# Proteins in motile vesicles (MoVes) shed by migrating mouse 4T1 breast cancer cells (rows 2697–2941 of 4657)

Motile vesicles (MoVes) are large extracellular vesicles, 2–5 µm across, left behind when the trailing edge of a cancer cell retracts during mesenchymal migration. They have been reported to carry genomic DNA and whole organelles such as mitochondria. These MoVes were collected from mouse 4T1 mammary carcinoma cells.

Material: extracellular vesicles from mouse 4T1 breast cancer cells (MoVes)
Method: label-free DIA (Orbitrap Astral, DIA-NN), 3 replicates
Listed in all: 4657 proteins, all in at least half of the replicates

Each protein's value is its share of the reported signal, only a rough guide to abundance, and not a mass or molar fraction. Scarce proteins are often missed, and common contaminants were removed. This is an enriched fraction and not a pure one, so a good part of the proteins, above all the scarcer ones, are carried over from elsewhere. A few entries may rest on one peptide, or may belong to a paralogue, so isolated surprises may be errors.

Plat (Tissue-type plasminogen activator): 17 ppm; Yipf5 (Protein YIPF5): 17 ppm; Tubb4a (Tubulin beta-4A chain): 17 ppm; Cd1d1 (Antigen-presenting glycoprotein CD1d1): 17 ppm; Ubqln1 (Ubiquilin-1): 17 ppm; Abce1 (ATP-binding cassette sub-family E member 1): 17 ppm; Tnpo1 (Transportin-1): 17 ppm; Ddx39a (ATP-dependent RNA helicase DDX39A): 17 ppm; Tapt1 (Transmembrane anterior posterior transformation protein 1): 17 ppm; Smad1 (Mothers against decapentaplegic homolog 1): 17 ppm; Mroh1 (Maestro heat-like repeat-containing protein family member 1): 17 ppm; Map1s (Microtubule-associated protein 1S): 17 ppm; Strn3 (Striatin-3): 17 ppm; Phactr4 (Phosphatase and actin regulator 4): 17 ppm; Stx2 (Syntaxin-2): 17 ppm; Ccdc134 (Coiled-coil domain-containing protein 134): 17 ppm; Diablo (Diablo IAP-binding mitochondrial protein): 17 ppm; Rbfa (Putative ribosome-binding factor A, mitochondrial): 17 ppm; Myo18a (Unconventional myosin-XVIIIa): 17 ppm; Abcb11 (Bile salt export pump): 17 ppm; Stam (Signal transducing adapter molecule 1): 17 ppm; Pdp2 ([Pyruvate dehydrogenase [acetyl-transferring]]-phosphatase 2, mitochondrial): 17 ppm; Abcc3 (ATP-binding cassette sub-family C member 3): 17 ppm; Uap1l1 (UDP-N-acetylhexosamine pyrophosphorylase-like protein 1): 17 ppm; Ppm1l (Protein phosphatase 1L): 17 ppm; Adck5 (Uncharacterized aarF domain-containing protein kinase 5): 17 ppm; Macf1 (Microtubule-actin cross-linking factor 1, isoforms 1/2/3/4): 16 ppm; Prkci (Protein kinase C iota type): 16 ppm.
Acaca (Acetyl-CoA carboxylase 1): 16 ppm; Vps26c (Vacuolar protein sorting-associated protein 26C): 16 ppm; Swap70 (Switch-associated protein 70): 16 ppm; Mmp3 (Stromelysin-1): 16 ppm; Gorasp2 (Golgi reassembly-stacking protein 2): 16 ppm; Diaph1 (Protein diaphanous homolog 1): 16 ppm; Gpr39 (G-protein coupled receptor 39): 16 ppm; Nemp1 (Nuclear envelope integral membrane protein 1): 16 ppm; Ston1 (Stonin-1): 16 ppm; Sh3bp4 (SH3 domain-binding protein 4): 16 ppm; Luc7l3 (Luc7-like protein 3): 16 ppm; Stub1 (E3 ubiquitin-protein ligase CHIP): 16 ppm; Psmd3 (26S proteasome non-ATPase regulatory subunit 3): 16 ppm; Naa50 (N-alpha-acetyltransferase 50): 16 ppm; Dgat1 (Diacylglycerol O-acyltransferase 1): 16 ppm; Hpdl (4-hydroxyphenylpyruvate dioxygenase-like protein): 16 ppm; Tram2 (Translocating chain-associated membrane protein 2): 16 ppm; Ptdss1 (Phosphatidylserine synthase 1): 16 ppm; Pex14 (Peroxisomal membrane protein PEX14): 16 ppm; Epha4 (Ephrin type-A receptor 4): 16 ppm; Ppp2r2a (Serine/threonine-protein phosphatase 2A 55 kDa regulatory subunit B alpha isoform): 16 ppm; Ppp1cb (Serine/threonine-protein phosphatase PP1-beta catalytic subunit): 16 ppm; Get1 (Guided entry of tail-anchored proteins factor 1): 16 ppm; Sft2d2 (Vesicle transport protein SFT2B): 16 ppm; Vps33b (Vacuolar protein sorting-associated protein 33B): 16 ppm, seen in 2 of 3; Slc26a2 (Sulfate transporter): 16 ppm; Dnm1l (Dynamin-1-like protein): 16 ppm; Snx6 (Sorting nexin-6): 16 ppm.
Lrrc40 (Leucine-rich repeat-containing protein 40): 16 ppm; Dguok (Deoxyguanosine kinase, mitochondrial): 16 ppm; Slc36a1 (Proton-coupled amino acid transporter 1): 16 ppm; Polg (DNA polymerase subunit gamma-1): 16 ppm; Padi4 (Protein-arginine deiminase type-4): 16 ppm; Uba2 (SUMO-activating enzyme subunit 2): 16 ppm; Eftud2 (116 kDa U5 small nuclear ribonucleoprotein component): 16 ppm; Pikfyve (1-phosphatidylinositol 3-phosphate 5-kinase): 16 ppm; Gmps (GMP synthase [glutamine-hydrolyzing]): 16 ppm; Tmem179b (Transmembrane protein 179B): 16 ppm; Lipg (Endothelial lipase): 16 ppm; Tnc (Tenascin): 16 ppm; Pafah2 (Platelet-activating factor acetylhydrolase 2, cytoplasmic): 16 ppm; Mien1 (Migration and invasion enhancer 1): 16 ppm; Atp10a (Phospholipid-transporting ATPase VA): 16 ppm; Sh3kbp1 (SH3 domain-containing kinase-binding protein 1): 16 ppm; Arl2 (ADP-ribosylation factor-like protein 2): 16 ppm; Tmem177 (Transmembrane protein 177): 16 ppm; Nadk (NAD kinase): 16 ppm; Mrpl54 (Large ribosomal subunit protein mL54): 16 ppm; Adgre5 (Adhesion G protein-coupled receptor E5): 16 ppm; Lum (Lumican): 16 ppm; Snrpg (Small nuclear ribonucleoprotein G): 16 ppm; Hnrnpll (Heterogeneous nuclear ribonucleoprotein L-like): 16 ppm, seen in 2 of 3; Steap3 (Metalloreductase STEAP3): 16 ppm; Rpusd3 (Mitochondrial mRNA pseudouridine synthase Rpusd3): 16 ppm; Clta (Clathrin light chain A): 16 ppm; Rab12 (Ras-related protein Rab-12): 16 ppm.
Atp23 (Mitochondrial inner membrane protease ATP23 homolog): 16 ppm; Arg2 (Arginase-2, mitochondrial): 16 ppm; Fbxo21 (F-box only protein 21): 16 ppm, seen in 2 of 3; Cldn9 (Claudin-9): 16 ppm; Bdkrb2 (B2 bradykinin receptor): 16 ppm; Sirt5 (NAD-dependent protein deacylase sirtuin-5, mitochondrial): 16 ppm; Man2a2 (Alpha-mannosidase 2x): 16 ppm; Snx17 (Sorting nexin-17): 16 ppm; Fads2 (Acyl-CoA 6-desaturase): 16 ppm; Mrps25 (Small ribosomal subunit protein mS25): 16 ppm; Mib1 (E3 ubiquitin-protein ligase MIB1): 16 ppm; Slc25a46 (Mitochondrial outer membrane protein SLC25A46): 16 ppm; Leprot (Leptin receptor gene-related protein): 15 ppm; Arhgdib (Rho GDP-dissociation inhibitor 2): 15 ppm; Tmem185b (Transmembrane protein 185B): 15 ppm; Cyb5r1 (NADH-cytochrome b5 reductase 1): 15 ppm; Prepl (Prolyl endopeptidase-like): 15 ppm; Lxn (Latexin): 15 ppm; Arhgef1 (Rho guanine nucleotide exchange factor 1): 15 ppm; Rab5b (Ras-related protein Rab-5B): 15 ppm; Yipf1 (Protein YIPF1): 15 ppm; Ptgr3 (Prostaglandin reductase-3): 15 ppm; Btf3 (Transcription factor BTF3): 15 ppm; Cd14 (Monocyte differentiation antigen CD14): 15 ppm; Igfbp4 (Insulin-like growth factor-binding protein 4): 15 ppm; Cndp2 (Cytosolic non-specific dipeptidase): 15 ppm; St6galnac4 (Alpha-N-acetyl-neuraminyl-2,3-beta-galactosyl-1,3-N-acetyl-galactosaminide alpha-2,6-sialyltransferase): 15 ppm; Slc46a1 (Proton-coupled folate transporter): 15 ppm.
Ppil1 (Peptidyl-prolyl cis-trans isomerase-like 1): 15 ppm; Acox3 (Peroxisomal acyl-coenzyme A oxidase 3): 15 ppm, seen in 2 of 3; Pls1 (Plastin-1): 15 ppm; Itpripl1 (Inositol 1,4,5-trisphosphate receptor-interacting protein-like 1): 15 ppm; Rhog (Rho-related GTP-binding protein RhoG): 15 ppm; Srgap3 (SLIT-ROBO Rho GTPase-activating protein 3): 15 ppm, seen in 2 of 3; Akr1e2 (1,5-anhydro-D-fructose reductase): 15 ppm; Uba6 (Ubiquitin-like modifier-activating enzyme 6): 15 ppm; Mul1 (Mitochondrial ubiquitin ligase activator of NFKB 1): 15 ppm; Ttc1 (Tetratricopeptide repeat protein 1): 15 ppm; Mcoln1 (Mucolipin-1): 15 ppm; Pomt2 (Protein O-mannosyl-transferase 2): 15 ppm; Serpinb5 (Serpin B5): 15 ppm; Farsb (Phenylalanine--tRNA ligase beta subunit): 15 ppm; Hsd17b11 (Estradiol 17-beta-dehydrogenase 11): 15 ppm; Tamm41 (Phosphatidate cytidylyltransferase, mitochondrial): 15 ppm; Tbca (Tubulin-specific chaperone A): 15 ppm; Alg6 (Dolichyl pyrophosphate Man9GlcNAc2 alpha-1,3-glucosyltransferase): 15 ppm; Rhod (Rho-related GTP-binding protein RhoD): 15 ppm; Fkbp8 (Peptidyl-prolyl cis-trans isomerase FKBP8): 15 ppm; Pbk (Lymphokine-activated killer T-cell-originated protein kinase): 15 ppm; Nck2 (Cytoplasmic protein NCK2): 15 ppm; Cul3 (Cullin-3): 15 ppm; Cops4 (COP9 signalosome complex subunit 4): 15 ppm; Gpd1l (Glycerol-3-phosphate dehydrogenase 1-like protein): 15 ppm; Cltb (Clathrin light chain B): 15 ppm; Sf3b1 (Splicing factor 3B subunit 1): 15 ppm; Ttc17 (Tetratricopeptide repeat protein 17): 15 ppm.
Nf1 (Neurofibromin): 15 ppm; F2r (Proteinase-activated receptor 1): 15 ppm; Ilf3 (Interleukin enhancer-binding factor 3): 15 ppm; Oga (Protein O-GlcNAcase): 15 ppm; Sugt1 (Protein SGT1 homolog): 15 ppm; Opa1 (Dynamin-like GTPase OPA1, mitochondrial): 15 ppm; Pin4 (Peptidyl-prolyl cis-trans isomerase NIMA-interacting 4): 15 ppm; Ier3ip1 (Immediate early response 3-interacting protein 1): 15 ppm; Prkar1a (cAMP-dependent protein kinase type I-alpha regulatory subunit): 15 ppm; Psmc6 (26S proteasome regulatory subunit 10B): 15 ppm; Kdelr2 (ER lumen protein-retaining receptor 2): 15 ppm; Timm8b (Mitochondrial import inner membrane translocase subunit Tim8 B): 15 ppm; Bckdha (2-oxoisovalerate dehydrogenase subunit alpha, mitochondrial): 15 ppm; Psme2 (Proteasome activator complex subunit 2): 15 ppm; Abhd14a (Protein ABHD14A): 15 ppm; Cisd1 (CDGSH iron-sulfur domain-containing protein 1): 15 ppm; Clybl (Citramalyl-CoA lyase, mitochondrial): 15 ppm; Uap1 (UDP-N-acetylhexosamine pyrophosphorylase): 15 ppm; Mri1 (Methylthioribose-1-phosphate isomerase): 15 ppm, seen in 2 of 3; Pla2g7 (Platelet-activating factor acetylhydrolase): 15 ppm; Mrpl34 (Large ribosomal subunit protein bL34m): 15 ppm; Clpp (ATP-dependent Clp protease proteolytic subunit, mitochondrial): 15 ppm; Baz1a (Bromodomain adjacent to zinc finger domain protein 1A): 15 ppm, seen in 2 of 3; Mccc1 (Methylcrotonoyl-CoA carboxylase subunit alpha, mitochondrial): 15 ppm; Pip5k1c (Phosphatidylinositol 4-phosphate 5-kinase type-1 gamma): 15 ppm; Slc27a4 (Long-chain fatty acid transport protein 4): 15 ppm; Agpat5 (1-acyl-sn-glycerol-3-phosphate acyltransferase epsilon): 15 ppm; Carhsp1 (Calcium-regulated heat stable protein 1): 15 ppm.
Tgfbr2 (TGF-beta receptor type-2): 15 ppm; Pfas (Phosphoribosylformylglycinamidine synthase): 15 ppm; Npepl1 (Probable aminopeptidase NPEPL1): 15 ppm; Rabggtb (Geranylgeranyl transferase type-2 subunit beta): 15 ppm; Psmc5 (26S proteasome regulatory subunit 8): 14 ppm; Sema3f (Semaphorin-3F): 14 ppm; Acvr1 (Activin receptor type-1): 14 ppm; Prelid1 (PRELI domain-containing protein 1, mitochondrial): 14 ppm; Tes (Testin): 14 ppm; Mmgt1 (ER membrane protein complex subunit 5): 14 ppm; mt-Nd2 (NADH-ubiquinone oxidoreductase chain 2): 14 ppm; Stard10 (START domain-containing protein 10): 14 ppm; Mki67 (Proliferation marker protein Ki-67): 14 ppm; Hmgb1 (High mobility group protein B1): 14 ppm; Prorp (Mitochondrial ribonuclease P catalytic subunit): 14 ppm; Ercc6l (DNA excision repair protein ERCC-6-like): 14 ppm; Rps21 (Small ribosomal subunit protein eS21): 14 ppm, seen in 2 of 3; Kctd12 (BTB/POZ domain-containing protein KCTD12): 14 ppm; Vasp (Vasodilator-stimulated phosphoprotein): 14 ppm; Picalm (Phosphatidylinositol-binding clathrin assembly protein): 14 ppm; Cops2 (COP9 signalosome complex subunit 2): 14 ppm; Puf60 (Poly(U)-binding-splicing factor PUF60): 14 ppm; Smurf1 (E3 ubiquitin-protein ligase SMURF1): 14 ppm; Nde1 (Nuclear distribution protein nudE homolog 1): 14 ppm; Pdxk (Pyridoxal kinase): 14 ppm; Slc25a31 (ADP/ATP translocase 4): 14 ppm; Cse1l (Exportin-2): 14 ppm; Fam43a (Protein FAM43A): 14 ppm.
Pi4k2b (Phosphatidylinositol 4-kinase type 2-beta): 14 ppm; Fnta (Protein farnesyltransferase/geranylgeranyltransferase type-1 subunit alpha): 14 ppm; Slc25a15 (Mitochondrial ornithine transporter 1): 14 ppm; Tep1 (Telomerase protein component 1): 14 ppm; Map7 (Ensconsin): 14 ppm; Smdt1 (Essential MCU regulator, mitochondrial): 14 ppm; Sqle (Squalene monooxygenase): 14 ppm; Scyl2 (SCY1-like protein 2): 14 ppm; Mitd1 (MIT domain-containing protein 1): 14 ppm; Dnajc2 (DnaJ homolog subfamily C member 2): 14 ppm; Frk (Tyrosine-protein kinase FRK): 14 ppm; Tmem143 (Transmembrane protein 143): 14 ppm; Tyms (Thymidylate synthase): 14 ppm; Tnpo3 (Transportin-3): 14 ppm; Ctbp2 (C-terminal-binding protein 2): 14 ppm; Gaa (Lysosomal alpha-glucosidase): 14 ppm; Hal (Histidine ammonia-lyase): 14 ppm; Tmod3 (Tropomodulin-3): 14 ppm; S100a13 (Protein S100-A13): 14 ppm; Gnpda1 (Glucosamine-6-phosphate deaminase 1): 14 ppm; Lsm6 (U6 snRNA-associated Sm-like protein LSm6): 14 ppm; Tmem41b (Transmembrane protein 41B): 14 ppm, seen in 2 of 3; Ggct (Gamma-glutamylcyclotransferase): 14 ppm; Gtpbp10 (GTP-binding protein 10): 14 ppm; Abcf2 (ATP-binding cassette sub-family F member 2): 14 ppm; Ugcg (Ceramide glucosyltransferase): 14 ppm; Guk1 (Guanylate kinase): 14 ppm; Shb (SH2 domain-containing adapter protein B): 14 ppm.
Notch1 (Neurogenic locus notch homolog protein 1): 14 ppm, seen in 2 of 3; Nfkb2 (Nuclear factor NF-kappa-B p100 subunit): 14 ppm; Pcyt1b (Choline-phosphate cytidylyltransferase B): 14 ppm; Il1r1 (Interleukin-1 receptor type 1): 14 ppm; Dnase1l1 (Deoxyribonuclease-1-like 1): 14 ppm; Actr1a (Alpha-centractin): 14 ppm; Thg1l (Probable tRNA(His) guanylyltransferase): 14 ppm; Psmd12 (26S proteasome non-ATPase regulatory subunit 12): 14 ppm; Erlec1 (Endoplasmic reticulum lectin 1): 14 ppm; Comtd1 (Catechol O-methyltransferase domain-containing protein 1): 14 ppm; Ilvbl (2-hydroxyacyl-CoA lyase 2): 14 ppm; Tmem40 (Transmembrane protein 40): 14 ppm; Pdlim2 (PDZ and LIM domain protein 2): 14 ppm; Saraf (Store-operated calcium entry-associated regulatory factor): 14 ppm; Septin8 (Septin-8): 14 ppm; Cdc42bpa (Serine/threonine-protein kinase MRCK alpha): 14 ppm; Nccrp1 (F-box only protein 50): 14 ppm; Col10a1 (Collagen alpha-1(X) chain): 13 ppm; Tom1l2 (TOM1-like protein 2): 13 ppm; Supt16h (FACT complex subunit SPT16): 13 ppm; Stxbp1 (Syntaxin-binding protein 1): 13 ppm.